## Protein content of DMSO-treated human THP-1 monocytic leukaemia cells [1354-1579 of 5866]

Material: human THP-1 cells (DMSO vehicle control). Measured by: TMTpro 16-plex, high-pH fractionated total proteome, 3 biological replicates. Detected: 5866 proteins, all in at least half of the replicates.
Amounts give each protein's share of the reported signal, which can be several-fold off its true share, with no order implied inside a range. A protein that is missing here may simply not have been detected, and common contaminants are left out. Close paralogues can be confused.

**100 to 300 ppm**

| gene name | protein |
| --- | --- |
| AACS | Acetoacetyl-CoA synthetase |
| ACOX1 | Peroxisomal acyl-coenzyme A oxidase 1 |
| ALDH16A1 | Aldehyde dehydrogenase family 16 member A1 |
| ALDH1L2 | Mitochondrial 10-formyltetrahydrofolate dehydrogenase |
| ANKHD1 | Ankyrin repeat and KH domain-containing protein 1 |
| ANKRD17 | Ankyrin repeat domain-containing protein 17 |
| ANPEP | Aminopeptidase N |
| APBB1IP | Amyloid beta A4 precursor protein-binding family B member 1-interacting protein |
| ARFGAP2 | ADP-ribosylation factor GTPase-activating protein 2 |
| ARHGAP15 | Rho GTPase-activating protein 15 |
| ARHGAP17 | Rho GTPase-activating protein 17 |
| ARHGAP4 | Rho GTPase-activating protein 4 |
| ATF7IP | Activating transcription factor 7-interacting protein 1 |
| ATL3 | Atlastin-3 |
| ATP13A1 | Endoplasmic reticulum transmembrane helix translocase |
| ATP2B4 | Plasma membrane calcium-transporting ATPase 4 |
| BRCA1 | Breast cancer type 1 susceptibility protein |
| CALU | Calumenin |
| CASP1 | Caspase-1 |
| CCDC47 | PAT complex subunit CCDC47 |
| CDC16 | Cell division cycle protein 16 homolog |
| CELF2 | CUGBP Elav-like family member 2 |
| CFAP298 | Cilia- and flagella-associated protein 298 |
| CHAF1A | Chromatin assembly factor 1 subunit A |
| CHD1 | Chromodomain-helicase-DNA-binding protein 1 |
| CHD1L | Chromodomain-helicase-DNA-binding protein 1-like |
| CHD8 | Chromodomain-helicase-DNA-binding protein 8 |
| CIP2A | Protein CIP2A |
| CISD2 | CDGSH iron-sulfur domain-containing protein 2 |
| CLASP1 | CLIP-associating protein 1 |
| CMPK1 | UMP-CMP kinase |
| CNDP2 | Cytosolic non-specific dipeptidase |
| CNOT10 | CCR4-NOT transcription complex subunit 10 |
| COA7 | Cytochrome c oxidase assembly factor 7 |
| COPS3 | COP9 signalosome complex subunit 3 |
| COTL1 | Coactosin-like protein |
| COX4I1 | Cytochrome c oxidase subunit 4 isoform 1, mitochondrial |
| CPNE1 | Copine-1 |
| CPNE3 | Copine-3 |
| CRKL | Crk-like protein |
| CRNKL1 | Crooked neck-like protein 1 |
| CRTAP | Cartilage-associated protein |
| CSK | Tyrosine-protein kinase CSK |
| CSTF2T | Cleavage stimulation factor subunit 2 tau variant |
| CUL5 | Cullin-5 |
| CWC27 | Spliceosome-associated protein CWC27 homolog |
| CYB5R3 | NADH-cytochrome b5 reductase 3 |
| DARS2 | Aspartate--tRNA ligase, mitochondrial |
| DCPS | m7GpppX diphosphatase |
| DCUN1D1 | DCN1-like protein 1 |
| DDX20 | Probable ATP-dependent RNA helicase DDX20 |
| DDX55 | ATP-dependent RNA helicase DDX55 |
| DHFR | Dihydrofolate reductase |
| DNAJA3 | DnaJ homolog subfamily A member 3, mitochondrial |
| DNM1 | Dynamin-1 |
| DOCK10 | Dedicator of cytokinesis protein 10 |
| DSTN | Destrin |
| DTYMK | Thymidylate kinase |
| EDEM3 | ER degradation-enhancing alpha-mannosidase-like protein 3 |
| EIF3K | Eukaryotic translation initiation factor 3 subunit K |
| ELP1 | Elongator complex protein 1 |
| EP400 | E1A-binding protein p400 |
| EXOSC9 | Exosome complex component RRP45 |
| FDPS | Farnesyl pyrophosphate synthase |
| FKBP3 | Peptidyl-prolyl cis-trans isomerase FKBP3 |
| G3BP2 | Ras GTPase-activating protein-binding protein 2 |
| GABARAPL2 | Gamma-aminobutyric acid receptor-associated protein-like 2 |
| GAPVD1 | GTPase-activating protein and VPS9 domain-containing protein 1 |
| GET3 | ATPase GET3 |
| GMFB | Glia maturation factor beta |
| GMFG | Glia maturation factor gamma |
| GMIP | GEM-interacting protein |
| GOLPH3 | Golgi phosphoprotein 3 |
| GPD1L | Glycerol-3-phosphate dehydrogenase 1-like protein |
| GPHN | Gephyrin |
| GPX4 | Phospholipid hydroperoxide glutathione peroxidase GPX4 |
| GRSF1 | G-rich sequence factor 1 |
| GRWD1 | Glutamate-rich WD repeat-containing protein 1 |
| GSS | Glutathione synthetase |
| GTF3C3 | General transcription factor 3C polypeptide 3 |
| HECTD1 | E3 ubiquitin-protein ligase HECTD1 |
| HGS | Hepatocyte growth factor-regulated tyrosine kinase substrate |
| HK1 | Hexokinase-1 |
| HMGA1 | High mobility group protein HMG-I/HMG-Y |
| HMGB2 | High mobility group protein B2 |
| HMGB3 | High mobility group protein B3 |
| HMGN2 | Non-histone chromosomal protein HMG-17 |
| IDH3A | Isocitrate dehydrogenase [NAD] subunit alpha, mitochondrial |
| IDH3B | Isocitrate dehydrogenase [NAD] subunit beta, mitochondrial |
| INTS1 | Integrator complex subunit 1 |
| INTS9 | Integrator complex subunit 9 |
| IPO8 | Importin-8 |
| JMJD1C | Probable JmjC domain-containing histone demethylation protein 2C |
| KIF20B | Kinesin-like protein KIF20B |
| KIFC1 | Kinesin-like protein KIFC1 |
| LASP1 | LIM and SH3 domain protein 1 |
| LBR | Delta(14)-sterol reductase LBR |
| LNPEP | Leucyl-cystinyl aminopeptidase |
| LPCAT1 | Lysophosphatidylcholine acyltransferase 1 |
| LSM4 | U6 snRNA-associated Sm-like protein LSm4 |
| LYAR | Cell growth-regulating nucleolar protein |
| MAPK1 | Mitogen-activated protein kinase 1 |
| MARCKS | Myristoylated alanine-rich C-kinase substrate |
| MBNL1 | Muscleblind-like protein 1 |
| MCTS1 | Malignant T-cell-amplified sequence 1 |
| ME1 | NADP-dependent malic enzyme |
| MON2 | Protein MON2 homolog |
| MPHOSPH10 | U3 small nucleolar ribonucleoprotein protein MPP10 |
| MRPL45 | Large ribosomal subunit protein mL45 |
| MRPS22 | Small ribosomal subunit protein mS22 |
| MT-CO2 | Cytochrome c oxidase subunit 2 |
| MYL12B | Myosin regulatory light chain 12B |
| MYO9B | Unconventional myosin-IXb |
| NDUFS3 | NADH dehydrogenase [ubiquinone] iron-sulfur protein 3, mitochondrial |
| NELFE | Negative elongation factor E |
| NHLRC2 | NHL repeat-containing protein 2 |
| NOC2L | Nucleolar complex protein 2 homolog |
| NOC4L | Nucleolar complex protein 4 homolog |
| NUDCD1 | NudC domain-containing protein 1 |
| NUP85 | Nuclear pore complex protein Nup85 |
| NXF1 | Nuclear RNA export factor 1 |
| OXSR1 | Serine/threonine-protein kinase OSR1 |
| PDAP1 | 28 kDa heat- and acid-stable phosphoprotein |
| PDHB | Pyruvate dehydrogenase E1 component subunit beta, mitochondrial |
| PDLIM1 | PDZ and LIM domain protein 1 |
| PDLIM5 | PDZ and LIM domain protein 5 |
| PDXDC1 | Pyridoxal-dependent decarboxylase domain-containing protein 1 |
| PGLS | 6-phosphogluconolactonase |
| PHF3 | PHD finger protein 3 |
| PHF5A | PHD finger-like domain-containing protein 5A |
| PIGS | GPI-anchor transamidase component PIGS |
| PIK3CD | Phosphatidylinositol 4,5-bisphosphate 3-kinase catalytic subunit delta isoform |
| PIK3R1 | Phosphatidylinositol 3-kinase regulatory subunit alpha |
| PITRM1 | Presequence protease, mitochondrial |
| PLCB2 | 1-phosphatidylinositol 4,5-bisphosphate phosphodiesterase beta-2 |
| PLOD1 | Procollagen-lysine,2-oxoglutarate 5-dioxygenase 1 |
| PMM2 | Phosphomannomutase 2 |
| PPAN | Suppressor of SWI4 1 homolog |
| PPAT | Amidophosphoribosyltransferase |
| PPIG | Peptidyl-prolyl cis-trans isomerase G |
| PPP1R10 | Serine/threonine-protein phosphatase 1 regulatory subunit 10 |
| PRKAR1A | cAMP-dependent protein kinase type I-alpha regulatory subunit |
| PRKCB | Protein kinase C beta type |
| PRPS1 | Ribose-phosphate pyrophosphokinase 1 |
| PSMA5 | Proteasome subunit alpha type-5 |
| PSMB2 | Proteasome subunit beta type-2 |
| PSMD9 | 26S proteasome non-ATPase regulatory subunit 9 |
| QRICH1 | Transcriptional regulator QRICH1 |
| RAB35 | Ras-related protein Rab-35 |
| RABEP1 | Rab GTPase-binding effector protein 1 |
| RABL6 | Rab-like protein 6 |
| RAP1A | Ras-related protein Rap-1A |
| RASGRP2 | RAS guanyl-releasing protein 2 |
| RBBP6 | E3 ubiquitin-protein ligase RBBP6 |
| RBM4 | RNA-binding protein 4 |
| RCSD1 | CapZ-interacting protein |
| RIC8A | Chaperone Ric-8A |
| RMDN1 | Regulator of microtubule dynamics protein 1 |
| ROCK2 | Rho-associated protein kinase 2 |
| RPL32 | Large ribosomal subunit protein eL32 |
| RPS14 | Small ribosomal subunit protein uS11 |
| RPS23 | Small ribosomal subunit protein uS12 |
| RPS25 | Small ribosomal subunit protein eS25 |
| RRP1B | Ribosomal RNA processing protein 1 homolog B |
| RTF1 | RNA polymerase-associated protein RTF1 homolog |
| RTF2 | Replication termination factor 2 |
| RTN4 | Reticulon-4 |
| S100A11 | Protein S100-A11 |
| SAP18 | Histone deacetylase complex subunit SAP18 |
| SCYL1 | N-terminal kinase-like protein |
| SDF4 | 45 kDa calcium-binding protein |
| SEC23IP | SEC23-interacting protein |
| SF3B4 | Splicing factor 3B subunit 4 |
| SH3GLB1 | Endophilin-B1 |
| SKIC8 | Superkiller complex protein 8 |
| SLC1A5 | Neutral amino acid transporter B(0) |
| SLC25A12 | Electrogenic aspartate/glutamate antiporter SLC25A12, mitochondrial |
| SMARCB1 | SWI/SNF-related matrix-associated actin-dependent regulator of chromatin subfamily B member 1 |
| SMARCE1 | SWI/SNF-related matrix-associated actin-dependent regulator of chromatin subfamily E member 1 |
| SNAP23 | Synaptosomal-associated protein 23 |
| SNRPD3 | Small nuclear ribonucleoprotein Sm D3 |
| SNX17 | Sorting nexin-17 |
| SNX2 | Sorting nexin-2 |
| SOD1 | Superoxide dismutase [Cu-Zn] |
| SRM | Spermidine synthase |
| SRPRB | Signal recognition particle receptor subunit beta |
| STAM | Signal transducing adapter molecule 1 |
| STOM | Stomatin |
| SUGP1 | SURP and G-patch domain-containing protein 1 |
| TARS2 | Threonine--tRNA ligase, mitochondrial |
| TBCB | Tubulin-folding cofactor B |
| TBRG4 | FAST kinase domain-containing protein 4 |
| TELO2 | Telomere length regulation protein TEL2 homolog |
| TFIP11 | Tuftelin-interacting protein 11 |
| TGOLN2 | Trans-Golgi network integral membrane protein 2 |
| THOC1 | THO complex subunit 1 |
| TIPRL | TIP41-like protein |
| TK1 | Thymidine kinase, cytosolic |
| TNPO2 | Transportin-2 |
| TRAF2 | TNF receptor-associated factor 2 |
| TRAPPC8 | Trafficking protein particle complex subunit 8 |
| TRMT2A | tRNA (uracil-5-)-methyltransferase homolog A |
| TRMT5 | tRNA (guanine(37)-N(1))-methyltransferase |
| TSFM | Elongation factor Ts, mitochondrial |
| TSG101 | Tumor susceptibility gene 101 protein |
| TUBA4A | Tubulin alpha-4A chain |
| TWF1 | Twinfilin-1 |
| U2AF1 | Splicing factor U2AF 35 kDa subunit |
| UBE2M | NEDD8-conjugating enzyme Ubc12 |
| UBE2N | Ubiquitin-conjugating enzyme E2 N |
| UBE2Q1 | Ubiquitin-conjugating enzyme E2 Q1 |
| UBR7 | Putative E3 ubiquitin-protein ligase UBR7 |
| UBXN1 | UBX domain-containing protein 1 |
| UPF2 | Regulator of nonsense transcripts 2 |
| UQCRC1 | Cytochrome b-c1 complex subunit 1, mitochondrial |
| USP48 | Ubiquitin carboxyl-terminal hydrolase 48 |
| UTP15 | U3 small nucleolar RNA-associated protein 15 homolog |
| UTP6 | U3 small nucleolar RNA-associated protein 6 homolog |
| VAMP8 | Vesicle-associated membrane protein 8 |
| VPS35L | VPS35 endosomal protein-sorting factor-like |
| WAS | Actin nucleation-promoting factor WAS |
| WDFY1 | WD repeat and FYVE domain-containing protein 1 |
| WDR43 | WD repeat-containing protein 43 |
| WDR5 | WD repeat-containing protein 5 |
| XPO4 | Exportin-4 |
| ZEB2 | Zinc finger E-box-binding homeobox 2 |